== CCDC170, Coiled-coil domain-containing protein 170 in Homo sapiens ==

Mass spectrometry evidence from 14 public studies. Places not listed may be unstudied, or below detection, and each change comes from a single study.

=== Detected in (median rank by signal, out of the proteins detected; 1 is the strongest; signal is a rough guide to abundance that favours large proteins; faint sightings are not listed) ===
  nasal epithelium ALI culture; rank 280 of 4300 (1 study)
  nasal epithelium ALI culture (Homo sapiens with Severe acute respiratory syndrome coronavirus 2); rank 310 of 4300 (1 study)
  bronchoalveolar lavage fluid; rank 460 of 4600 (1 study)
  air-liquid interface bronchial epithelial cultures (Homo sapiens with Rhinovirus C); rank 530 of 1900 (1 study)
  small airway; rank 1200 of 2600 (1 study)
  honeycomb cyst airway; rank 1800 of 3500 (1 study)
  bronchial epithelial cells; rank 2400 of 3700 (1 study)
  ovarian tumor; rank 4000 of 8900 (1 study)
  RKO cells; rank 2900 of 4400 (2 studies, 2400 to 3400)
  SEM cells; rank 5200 of 8100 (1 study)
  iPSC-derived dopaminergic neurons; rank 5700 of 8800 (1 study)

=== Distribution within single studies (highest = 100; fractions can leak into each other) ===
  fractions of MDA-MB-231 cells: motile vesicles 100, blebbisomes 71, large extracellular vesicles 23

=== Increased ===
  day-12 induced neurons derived from human H9 embryonic stem cells; Torin vs untreated, in quintuple ER-phagy receptor knockout: 1.4-fold (n=3)

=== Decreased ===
  laser-microdissected epithelial cells from human fallopian tube lesions and high-grade serous carcinoma; STIL vs FOXJ1-negative epithelium: 2.4-fold (n=8)
  laser-microdissected epithelial cells from human fallopian tube lesions and high-grade serous carcinoma; invasive carcinoma vs FOXJ1-negative epithelium: 2.4-fold (n=6)
  early-stage non-small cell lung cancer tumours; large cell carcinoma vs adenocarcinoma: 1.3-fold (n=22)

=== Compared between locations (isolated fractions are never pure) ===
  laser-microdissected epithelial cells from human fallopian tube lesions and high-grade serous carcinoma; FOXJ1-positive vs FOXJ1-negative epithelium: 3.4-fold higher (n=25)
  extracellular vesicles from human MDA-MB-231 breast cancer cells; MoVes vs small EVs: quantified only in MoVes (n=3)